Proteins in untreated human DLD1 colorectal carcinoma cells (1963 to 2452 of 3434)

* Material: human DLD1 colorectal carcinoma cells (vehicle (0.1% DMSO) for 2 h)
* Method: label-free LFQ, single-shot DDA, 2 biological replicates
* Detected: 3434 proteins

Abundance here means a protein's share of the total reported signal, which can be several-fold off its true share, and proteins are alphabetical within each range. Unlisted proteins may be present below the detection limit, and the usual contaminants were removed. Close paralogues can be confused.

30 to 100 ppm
gene_name	protein_name
AAAS	Aladin
ABHD14B	Putative protein-lysine deacylase ABHD14B
ACSL4	Long-chain-fatty-acid--CoA ligase 4
AMPD2	AMP deaminase 2
AP1S1	AP-1 complex subunit sigma-1A
ARHGAP5	Rho GTPase-activating protein 5
ARL3	ADP-ribosylation factor-like protein 3
ARMT1	Damage-control phosphatase ARMT1
ARPC1A	Actin-related protein 2/3 complex subunit 1A
BCAR1	Breast cancer anti-estrogen resistance protein 1
BID	BH3-interacting domain death agonist
CHLSN	Protein cholesin
CNP	2',3'-cyclic-nucleotide 3'-phosphodiesterase
CSNK1A1	Casein kinase I isoform alpha
CYB5A	Cytochrome b5
DCAF7	DDB1- and CUL4-associated factor 7
DCTN4	Dynactin subunit 4
DDX20	Probable ATP-dependent RNA helicase DDX20
EEF1A2	Elongation factor 1-alpha 2
ESRP2	Epithelial splicing regulatory protein 2
EXOSC6	Exosome complex component MTR3
FUCA1	Tissue alpha-L-fucosidase
FXR2	RNA-binding protein FXR2
GATAD2B	Transcriptional repressor p66-beta
GLB1	Beta-galactosidase
GLRX	Glutaredoxin-1
GNE	Bifunctional UDP-N-acetylglucosamine 2-epimerase/N-acetylmannosamine kinase
GPATCH4	G patch domain-containing protein 4
H1-4	Histone H1.4
HEXA	Beta-hexosaminidase subunit alpha
HIBADH	3-hydroxyisobutyrate dehydrogenase, mitochondrial
IGF2R	Cation-independent mannose-6-phosphate receptor
ISOC1	Isochorismatase domain-containing protein 1
KDM3B	Lysine-specific demethylase 3B
KRAS	GTPase KRas
KYAT3	Kynurenine--oxoglutarate transaminase 3
LAMB1	Laminin subunit beta-1
LAMTOR1	Ragulator complex protein LAMTOR1
LGALS8	Galectin-8
LTV1	Protein LTV1 homolog
MRPL16	Large ribosomal subunit protein uL16m
MRPS23	Small ribosomal subunit protein mS23
NAA25	N-alpha-acetyltransferase 25, NatB auxiliary subunit
NNT	NAD(P) transhydrogenase, mitochondrial
NOP14	Nucleolar protein 14
NTPCR	Cancer-related nucleoside-triphosphatase
NUBP1	Cytosolic Fe-S cluster assembly factor NUBP1
NUDT15	Nucleotide triphosphate diphosphatase NUDT15
NUP35	Nucleoporin NUP35
OXSR1	Serine/threonine-protein kinase OSR1
PANK4	4'-phosphopantetheine phosphatase
PCP4	Calmodulin regulator protein PCP4
PELO	Protein pelota homolog
PNO1	RNA-binding protein PNO1
PRPSAP1	Phosphoribosyl pyrophosphate synthase-associated protein 1
PRPSAP2	Phosphoribosyl pyrophosphate synthase-associated protein 2
PSME3IP1	PSME3-interacting protein
PSME4	Proteasome activator complex subunit 4
PTRH2	Peptidyl-tRNA hydrolase 2, mitochondrial
PUS1	Pseudouridylate synthase 1 homolog
RFC3	Replication factor C subunit 3
RPA3	Replication protein A 14 kDa subunit
RPL7L1	Ribosomal protein uL30-like
SEPHS1	Selenide, water dikinase 1
SKIC8	Superkiller complex protein 8
SLC1A4	Neutral amino acid transporter A
SPCS3	Signal peptidase complex subunit 3
STAM	Signal transducing adapter molecule 1
STRN	Striatin
STT3A	Dolichyl-diphosphooligosaccharide--protein glycosyltransferase subunit STT3A
SYPL1	Synaptophysin-like protein 1
SZRD1	SUZ RNA-binding domain-containing
TACC2	Transforming acidic coiled-coil-containing protein 2
TMEM165	Putative divalent cation/proton antiporter TMEM165
TRIR	Telomerase RNA component interacting RNase
TRMT1L	tRNA (guanine(27)-N(2))-dimethyltransferase
TXNDC9	Thioredoxin domain-containing protein 9
WDR74	WD repeat-containing protein 74

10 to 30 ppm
gene_name	protein
AACS	Acetoacetyl-CoA synthetase
AAK1	AP2-associated protein kinase 1
ACOT13	Acyl-coenzyme A thioesterase 13
ACOT9	Acyl-coenzyme A thioesterase 9, mitochondrial
ADAM10	Disintegrin and metalloproteinase domain-containing protein 10
ADD3	Gamma-adducin
ADPRS	ADP-ribosylhydrolase ARH3
AGL	Glycogen debranching enzyme
AGO2	Protein argonaute-2
AHR	Aryl hydrocarbon receptor
ALDH16A1	Aldehyde dehydrogenase family 16 member A1
ANKMY2	Ankyrin repeat and MYND domain-containing protein 2
ANLN	Anillin
AP1M1	AP-1 complex subunit mu-1
AP2A2	AP-2 complex subunit alpha-2
APOO	MICOS complex subunit MIC26
APPL1	DCC-interacting protein 13-alpha
ARAP1	Arf-GAP with Rho-GAP domain, ANK repeat and PH domain-containing protein 1
ARHGEF7	Rho guanine nucleotide exchange factor 7
ARIH1	E3 ubiquitin-protein ligase ARIH1
ARL6IP4	ADP-ribosylation factor-like protein 6-interacting protein 4
ARL8B	ADP-ribosylation factor-like protein 8B
ARMC6	Armadillo repeat-containing protein 6
ARPP19	cAMP-regulated phosphoprotein 19
ASCC3	Activating signal cointegrator 1 complex subunit 3
ASH2L	Set1/Ash2 histone methyltransferase complex subunit ASH2
ASPH	Aspartyl/asparaginyl beta-hydroxylase
ASPSCR1	Tether containing UBX domain for GLUT4
ATAD1	Outer mitochondrial transmembrane helix translocase
ATG3	Ubiquitin-like-conjugating enzyme ATG3
ATP2C1	Calcium-transporting ATPase type 2C member 1
ATP5ME	ATP synthase F(0) complex subunit e, mitochondrial
ATP6V1H	V-type proton ATPase subunit H
BAIAP2L1	BAR/IMD domain-containing adapter protein 2-like 1
BRAT1	Integrator complex assembly factor BRAT1
C12orf57	Protein C10
C8orf82	UPF0598 protein C8orf82
C9orf78	Splicing factor C9orf78
CARHSP1	Calcium-regulated heat-stable protein 1
CCDC25	Coiled-coil domain-containing protein 25
CCS	Copper chaperone for superoxide dismutase
CDC20	Cell division cycle protein 20 homolog
CDC23	Cell division cycle protein 23 homolog
CDC40	Pre-mRNA-processing factor 17
CDC42BPG	Serine/threonine-protein kinase MRCK gamma
CDK2	Cyclin-dependent kinase 2
CDK4	Cyclin-dependent kinase 4
CDKN2AIP	CDKN2A-interacting protein
CFAP20	Cilia- and flagella-associated protein 20
CHAMP1	Chromosome alignment-maintaining phosphoprotein 1
CHCHD6	MICOS complex subunit MIC25
CHD1	Chromodomain-helicase-DNA-binding protein 1
CHMP4A	Charged multivesicular body protein 4a
CLASP2	CLIP-associating protein 2
CLPB	Mitochondrial disaggregase
CLPTM1	Putative lipid scramblase CLPTM1
CMC1	COX assembly mitochondrial protein homolog
CNOT2	CCR4-NOT transcription complex subunit 2
CNOT9	CCR4-NOT transcription complex subunit 9
COPS8	COP9 signalosome complex subunit 8
COX20	Cytochrome c oxidase assembly protein COX20, mitochondrial
COX7A2	Cytochrome c oxidase subunit 7A2, mitochondrial
CRELD2	Protein disulfide isomerase CRELD2
CST3	Cystatin-C
CTH	Cystathionine gamma-lyase
CTSC	Dipeptidyl peptidase 1
CWF19L1	CWF19-like protein 1
CXADR	Coxsackievirus and adenovirus receptor
CYBA	Cytochrome b-245 light chain
CZIB	CXXC motif containing zinc binding protein
DAP3	Small ribosomal subunit protein mS29
DBR1	Lariat debranching enzyme
DCK	Deoxycytidine kinase
DCP1A	mRNA-decapping enzyme 1A
DCUN1D1	DCN1-like protein 1
DCXR	L-xylulose reductase
DDI2	Protein DDI1 homolog 2
DDX10	Probable ATP-dependent RNA helicase DDX10
DHX16	Pre-mRNA-splicing factor ATP-dependent RNA helicase DHX16
DHX36	ATP-dependent DNA/RNA helicase DHX36
DIMT1	Dimethyladenosine transferase
DLG1	Disks large homolog 1
DNAAF10	Dynein axonemal assembly factor 10
DNAJA3	DnaJ homolog subfamily A member 3, mitochondrial
DPF2	Zinc finger protein ubi-d4
DPM1	Dolichol-phosphate mannosyltransferase subunit 1
DPP9	Dipeptidyl peptidase 9
DPY30	Protein dpy-30 homolog
DRAP1	Dr1-associated corepressor
DRG2	Developmentally-regulated GTP-binding protein 2
DUS3L	tRNA-dihydrouridine(47) synthase [NAD(P)(+)]-like
DYNC1LI2	Cytoplasmic dynein 1 light intermediate chain 2
ECI2	Enoyl-CoA delta isomerase 2
EED	Polycomb protein EED
ELF1	ETS-related transcription factor Elf-1
ENOPH1	Enolase-phosphatase E1
EPS8	Epidermal growth factor receptor kinase substrate 8
EREG	Proepiregulin
ERI1	3'-5' exoribonuclease 1
EVPL	Envoplakin
EXOSC1	Exosome complex component CSL4
EXOSC5	Exosome complex component RRP46
EXOSC8	Exosome complex component RRP43
EZH2	Histone-lysine N-methyltransferase EZH2
FAF1	FAS-associated factor 1
FAHD2A	Oxaloacetate tautomerase FAHD2A, mitochondrial
FANCI	Fanconi anemia group I protein
FDXR	NADPH:adrenodoxin oxidoreductase, mitochondrial
FIP1L1	Pre-mRNA 3'-end-processing factor FIP1
FKBP15	FK506-binding protein 15
FKBP9	Peptidyl-prolyl cis-trans isomerase FKBP9
FLYWCH2	FLYWCH family member 2
FMR1	Fragile X messenger ribonucleoprotein 1
FNTA	Protein farnesyltransferase/geranylgeranyltransferase type-1 subunit alpha
FXN	Frataxin, mitochondrial
GAA	Lysosomal alpha-glucosidase
GADD45GIP1	Large ribosomal subunit protein mL64
GALNT3	Polypeptide N-acetylgalactosaminyltransferase 3
GALNT7	N-acetylgalactosaminyltransferase 7
GATC	Glutamyl-tRNA(Gln) amidotransferase subunit C, mitochondrial
GATD1	Glutamine amidotransferase-like class 1 domain-containing protein 1
GBF1	Golgi-specific brefeldin A-resistance guanine nucleotide exchange factor 1
GCC2	GRIP and coiled-coil domain-containing protein 2
GCDH	Glutaryl-CoA dehydrogenase, mitochondrial
GCHFR	GTP cyclohydrolase 1 feedback regulatory protein
GDF15	Growth/differentiation factor 15
GDPD3	Lysophospholipase D GDPD3
GET4	Golgi to ER traffic protein 4 homolog
GINS4	DNA replication complex GINS protein SLD5
GLA	Alpha-galactosidase A
GMPPA	Mannose-1-phosphate guanylyltransferase regulatory subunit alpha
GNG10/DNAJC25	Guanine nucleotide-binding protein G(I)/G(S)/G(O) subunit gamma-10
GNG12	Guanine nucleotide-binding protein G(I)/G(S)/G(O) subunit gamma-12
GOLPH3	Golgi phosphoprotein 3
GTF2B	Transcription initiation factor IIB
HDHD5	Haloacid dehalogenase-like hydrolase domain-containing 5
HGH1	Protein HGH1 homolog
HGS	Hepatocyte growth factor-regulated tyrosine kinase substrate
HIBCH	3-hydroxyisobutyryl-CoA hydrolase, mitochondrial
HMCES	Abasic site processing protein HMCES
HMGN4	High mobility group nucleosome-binding domain-containing protein 4
HSBP1	Heat shock factor-binding protein 1
HSPA4L	Heat shock 70 kDa protein 4L
IL18	Interleukin-18
IMP3	U3 small nucleolar ribonucleoprotein protein IMP3
IMP4	U3 small nucleolar ribonucleoprotein protein IMP4
IPO8	Importin-8
ITCH	E3 ubiquitin-protein ligase Itchy homolog
IWS1	Protein IWS1 homolog
JMJD6	Bifunctional arginine demethylase and lysyl-hydroxylase JMJD6
KGD4	Alpha-ketoglutarate dehydrogenase component 4
KIAA1217	Sickle tail protein homolog
KIF23	Kinesin-like protein KIF23
KIF2C	Kinesin-like protein KIF2C
KLC2	Kinesin light chain 2
KPNA6	Importin subunit alpha-7
KRI1	Protein KRI1 homolog
KTN1	Kinectin
L1RE1	LINE-1 retrotransposable element ORF1 protein
LAMTOR3	Ragulator complex protein LAMTOR3
LAMTOR5	Ragulator complex protein LAMTOR5
LANCL2	LanC-like protein 2
LARP4B	La-related protein 4B
LARS2	Leucine--tRNA ligase, mitochondrial
LIG3	DNA ligase 3
LLPH	Protein LLP homolog
LRRC1	Leucine-rich repeat-containing protein 1
LSG1	Large subunit GTPase 1 homolog
LUC7L	Putative RNA-binding protein Luc7-like 1
LUZP1	Leucine zipper protein 1
LZIC	Protein LZIC
M6PR	Cation-dependent mannose-6-phosphate receptor
MAN2B1	Lysosomal alpha-mannosidase
MAP7	Ensconsin
MAPK14	Mitogen-activated protein kinase 14
MAPK3	Mitogen-activated protein kinase 3
MARK2	Serine/threonine-protein kinase MARK2
MCAT	Malonyl-CoA-acyl carrier protein transacylase, mitochondrial
MDC1	Mediator of DNA damage checkpoint protein 1
METTL13	eEF1A lysine and N-terminal methyltransferase
MICOS13	MICOS complex subunit MIC13
MINPP1	Multiple inositol polyphosphate phosphatase 1
MKI67	Proliferation marker protein Ki-67
MLH1	DNA mismatch repair protein Mlh1
MMUT	Methylmalonyl-CoA mutase, mitochondrial
MOB4	MOB-like protein phocein
MOCS3	Adenylyltransferase and sulfurtransferase MOCS3
MOGS	Mannosyl-oligosaccharide glucosidase
MPG	DNA-3-methyladenine glycosylase
MPI	Mannose-6-phosphate isomerase
MPRIP	Myosin phosphatase Rho-interacting protein
MRFAP1	MORF4 family-associated protein 1
MRPL17	Large ribosomal subunit protein bL17m
MRPL2	Large ribosomal subunit protein uL2m
MRPL24	Large ribosomal subunit protein uL24m
MRPL28	Large ribosomal subunit protein bL28m
MRPL38	Large ribosomal subunit protein mL38
MRPL39	Large ribosomal subunit protein mL39
MRPL40	Large ribosomal subunit protein mL40
MRPL44	Large ribosomal subunit protein mL44
MRPL47	Large ribosomal subunit protein uL29m
MRPL48	Large ribosomal subunit protein mL48
MRPL58	Large ribosomal subunit protein mL62
MRPS15	Small ribosomal subunit protein uS15m
MRPS26	Small ribosomal subunit protein mS26
MRPS31	Small ribosomal subunit protein mS31
MTA1	Metastasis-associated protein MTA1
MTDH	Protein LYRIC
MTPAP	Poly(A) RNA polymerase, mitochondrial
MTX1	Metaxin-1
MTX2	Metaxin-2
NACC1	Nucleus accumbens-associated protein 1
NADK2	NAD kinase 2, mitochondrial
NAGA	Alpha-N-acetylgalactosaminidase
NCEH1	Neutral cholesterol ester hydrolase 1
NDUFA12	NADH dehydrogenase [ubiquinone] 1 alpha subcomplex subunit 12
NDUFA13	NADH dehydrogenase [ubiquinone] 1 alpha subcomplex subunit 13
NDUFA2	NADH dehydrogenase [ubiquinone] 1 alpha subcomplex subunit 2
NDUFA7	NADH dehydrogenase [ubiquinone] 1 alpha subcomplex subunit 7
NDUFAF2	NADH dehydrogenase [ubiquinone] 1 alpha subcomplex assembly factor 2
NDUFB1	NADH dehydrogenase [ubiquinone] 1 beta subcomplex subunit 1
NDUFS8	NADH dehydrogenase [ubiquinone] iron-sulfur protein 8, mitochondrial
NELFA	Negative elongation factor A
NENF	Neudesin
NFKB1	Nuclear factor NF-kappa-B p105 subunit
NHLRC2	NHL repeat-containing protein 2
NIF3L1	NIF3-like protein 1
NOC3L	Nucleolar complex protein 3 homolog
NOL10	Nucleolar protein 10
NOL11	Nucleolar protein 11
NOL3	Nucleolar protein 3
NOP53	Ribosome biogenesis protein NOP53
NPTN	Neuroplastin
NUCB1	Nucleobindin-1
NUCB2	Nucleobindin-2
NUCKS1	Nuclear ubiquitous casein and cyclin-dependent kinase substrate 1
NUDCD3	NudC domain-containing protein 3
NUDT19	Acyl-coenzyme A diphosphatase NUDT19
NUDT9	ADP-ribose pyrophosphatase, mitochondrial
NUP188	Nucleoporin NUP188
NXF1	Nuclear RNA export factor 1
OAS3	2'-5'-oligoadenylate synthase 3
OCIAD2	OCIA domain-containing protein 2
P4HA1	Prolyl 4-hydroxylase subunit alpha-1
PALD1	Paladin
PARVA	Alpha-parvin
PAWR	PRKC apoptosis WT1 regulator protein
PCID2	PCI domain-containing protein 2
PDCD2L	Programmed cell death protein 2-like
PDCD4	Programmed cell death protein 4
PDP1	[Pyruvate dehydrogenase [acetyl-transferring]]-phosphatase 1, mitochondrial
PICALM	Phosphatidylinositol-binding clathrin assembly protein
PITHD1	PITH domain-containing protein 1
PITPNA	Phosphatidylinositol transfer protein alpha isoform
PKN2	Serine/threonine-protein kinase N2
PLBD2	Putative phospholipase B-like 2
PML	Protein PML
PNKP	Bifunctional polynucleotide phosphatase/kinase
PODXL	Podocalyxin
POLD2	DNA polymerase delta subunit 2
POLR1G	DNA-directed RNA polymerase I subunit RPA34
POLR2E	DNA-directed RNA polymerases I, II, and III subunit RPABC1
POLR2I	DNA-directed RNA polymerase II subunit RPB9
POLRMT	DNA-directed RNA polymerase, mitochondrial
PPAN	Suppressor of SWI4 1 homolog
PPCS	Phosphopantothenate--cysteine ligase
PPM1H	Protein phosphatase 1H
PPP3R1	Calcineurin subunit B type 1
PPP4R3A	Serine/threonine-protein phosphatase 4 regulatory subunit 3A
PRCC	Proline-rich protein PRCC
PRIM1	DNA primase small subunit
PRKAA1	5'-AMP-activated protein kinase catalytic subunit alpha-1
PRKCI	Protein kinase C iota type
PRPF38A	Pre-mRNA-splicing factor 38A
PRTFDC1	Phosphoribosyltransferase domain-containing protein 1
PTGES2	Prostaglandin E synthase 2
PTGR2	Prostaglandin reductase 2
PTRHD1	Putative peptidyl-tRNA hydrolase PTRHD1
RAB13	Ras-related protein Rab-13
RAB1A	Ras-related protein Rab-1A
RAB3GAP1	Rab3 GTPase-activating protein catalytic subunit
RAB8A	Ras-related protein Rab-8A
RABL6	Rab-like protein 6
RAD23A	UV excision repair protein RAD23 homolog A
RAMAC	RNA guanine-N7 methyltransferase activating subunit
RB1	Retinoblastoma-associated protein
RBBP9	Serine hydrolase RBBP9
RBM15	RNA-binding protein 15
RBX1	E3 ubiquitin-protein ligase RBX1
RCL1	RNA 3'-terminal phosphate cyclase-like protein
REEP5	Receptor expression-enhancing protein 5
RER1	Protein RER1
RIC8A	Chaperone Ric-8A
RMDN1	Regulator of microtubule dynamics protein 1
RNASEH2C	Ribonuclease H2 subunit C
RNASET2	Ribonuclease T2
RNF114	E3 ubiquitin-protein ligase RNF114
RNF2	E3 ubiquitin-protein ligase RING2
RPA2	Replication protein A 32 kDa subunit
RPF1	Ribosome production factor 1
RRAS2	Ras-related protein R-Ras2
RRP15	RRP15-like protein
RRP8	Ribosomal RNA-processing protein 8
RSF1	Remodeling and spacing factor 1
RSL24D1	Probable ribosome biogenesis protein RLP24
RSRC2	Arginine/serine-rich coiled-coil protein 2
RTKN	Rhotekin
SACM1L	Phosphatidylinositol-3-phosphatase SAC1
SAMM50	Sorting and assembly machinery component 50 homolog
SAP30BP	SAP30-binding protein
SBNO1	Protein strawberry notch homolog 1
SCAF11	Protein SCAF11
SCAF4	SR-related and CTD-associated factor 4
SCAMP1	Secretory carrier-associated membrane protein 1
SCRIB	Protein scribble homolog
SDAD1	Protein SDA1 homolog
SEC24B	Protein transport protein Sec24B
SFXN3	Sideroflexin-3
SH3GLB2	Endophilin-B2
SIN3A	Paired amphipathic helix protein Sin3a
SLBP	Histone RNA hairpin-binding protein
SLC25A4	ADP/ATP translocase 1
SLC29A1	Equilibrative nucleoside transporter 1
SLC39A14	Metal cation symporter ZIP14
SLC4A1AP	Kanadaptin
SMARCB1	SWI/SNF-related matrix-associated actin-dependent regulator of chromatin subfamily B member 1
SMPDL3B	Acid sphingomyelinase-like phosphodiesterase 3b
SNAP23	Synaptosomal-associated protein 23
SNRPE	Small nuclear ribonucleoprotein E
SNTB1	Beta-1-syntrophin
SNX12	Sorting nexin-12
SNX9	Sorting nexin-9
SORBS1	Sorbin and SH3 domain-containing protein 1
SPATS2L	SPATS2-like protein
SPC24	Kinetochore protein Spc24
SPCS2	Signal peptidase complex subunit 2
SPPL2A	Signal peptide peptidase-like 2A
SPRYD4	SPRY domain-containing protein 4
SPTLC1	Serine palmitoyltransferase 1
SRA1	Steroid receptor RNA activator 1
SREK1	Splicing regulatory glutamine/lysine-rich protein 1
SRP54	Signal recognition particle subunit SRP54
SRPRA	Signal recognition particle receptor subunit alpha
SSR1	Translocon-associated protein subunit alpha
STAMBP	STAM-binding protein
STX4	Syntaxin-4
SUPT4H1	Transcription elongation factor SPT4
SUZ12	Polycomb protein SUZ12
SYMPK	Symplekin
SYNJ2BP	Synaptojanin-2-binding protein
TACC3	Transforming acidic coiled-coil-containing protein 3
TBC1D4	TBC1 domain family member 4
TBCD	Tubulin-specific chaperone D
TCF25	Ribosome quality control complex subunit TCF25
TFB2M	Dimethyladenosine transferase 2, mitochondrial
THOC1	THO complex subunit 1
THOC3	THO complex subunit 3
THOC5	THO complex subunit 5
TIMM10	Mitochondrial import inner membrane translocase subunit Tim10
TIMM8B	Mitochondrial import inner membrane translocase subunit Tim8 B
TM9SF4	Transmembrane 9 superfamily member 4
TMEM43	Transmembrane protein 43
TNS3	Tensin-3
TOMM20	Mitochondrial import receptor subunit TOM20 homolog
TP53I3	Quinone oxidoreductase PIG3
TPM1	Tropomyosin alpha-1 chain
TPMT	Thiopurine S-methyltransferase
TRIM21	E3 ubiquitin-protein ligase TRIM21
TRIP12	E3 ubiquitin-protein ligase TRIP12
TRMT1	tRNA (guanine(26)-N(2))-dimethyltransferase
TRNT1	CCA tRNA nucleotidyltransferase 1, mitochondrial
TSC22D1	TSC22 domain family protein 1
TSEN34	tRNA-splicing endonuclease subunit Sen34
TTC9C	Tetratricopeptide repeat protein 9C
TUBGCP2	Gamma-tubulin complex component 2
TXLNG	Gamma-taxilin
UBE2E2	Ubiquitin-conjugating enzyme E2 E2
UBE2H	Ubiquitin-conjugating enzyme E2 H
UBE2O	(E3-independent) E2 ubiquitin-conjugating enzyme
UBE2S	Ubiquitin-conjugating enzyme E2 S
UBE2Z	Ubiquitin-conjugating enzyme E2 Z
UBE4B	Ubiquitin conjugation factor E4 B
UBFD1	Ubiquitin domain-containing protein UBFD1
UBR5	E3 ubiquitin-protein ligase UBR5
UBXN7	UBX domain-containing protein 7
UNC119B	Protein unc-119 homolog B
UNG	Uracil-DNA glycosylase
UQCC2	Ubiquinol-cytochrome c reductase complex assembly factor 2
UTP20	Small subunit processome component 20 homolog
UTP6	U3 small nucleolar RNA-associated protein 6 homolog
VSNL1	Visinin-like protein 1
WAPL	Wings apart-like protein homolog
WASF2	Actin-binding protein WASF2
WASHC2A/WASHC2C	WASH complex subunit 2A
WDR46	WD repeat-containing protein 46
WDR55	WD repeat-containing protein 55
WDR82	WD repeat-containing protein 82
XRCC1	DNA repair protein XRCC1
YARS2	Tyrosine--tRNA ligase, mitochondrial
YES1	Tyrosine-protein kinase Yes
YJU2	Splicing factor YJU2
YKT6	Synaptobrevin homolog YKT6
YTHDF1	YTH domain-containing family protein 1
YY1	Transcriptional repressor protein YY1
ZC3H4	Zinc finger CCCH domain-containing protein 4
ZC3HAV1L	Zinc finger CCCH-type antiviral protein 1-like
ZC3HC1	Zinc finger C3HC-type protein 1
ZCCHC8	Zinc finger CCHC domain-containing protein 8
ZNF330	Zinc finger protein 330
ZNF598	E3 ubiquitin-protein ligase ZNF598
ZNF622	Cytoplasmic 60S subunit biogenesis factor ZNF622
ZNG1A/ZNG1C/ZNG1E/…	Zinc-regulated GTPase metalloprotein activator 1A